RPL29 – Large ribosomal subunit protein eL29 in Bos taurus

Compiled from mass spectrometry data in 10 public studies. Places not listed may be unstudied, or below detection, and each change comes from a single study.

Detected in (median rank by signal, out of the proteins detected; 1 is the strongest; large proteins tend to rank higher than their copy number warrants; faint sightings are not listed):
• cumulus cells: no. 570 of 2100 (1 study)
• granulosa cells: no. 820 of 4100 (1 study)
• endometrial epithelial cells: no. 530 of 1700 (1 study)
• MDBK cells (Bos taurus with Caprine alphaherpesvirus 1): no. 720 of 3100 (1 study)
• MDBK cells: no. 750 of 3100 (1 study)
• oocytes: no. 330 of 560 (1 study)
• submandibular gland: no. 1600 of 3100 (1 study)
• kidney: no. 2600 of 5200 (1 study)
• rumen epithelium: no. 2100 of 3000 (1 study)

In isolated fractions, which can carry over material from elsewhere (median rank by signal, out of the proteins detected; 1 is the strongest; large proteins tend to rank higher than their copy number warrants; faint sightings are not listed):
• uterine fluid, extracellular vesicles: no. 200 of 1600 (2 studies, 170 to 240)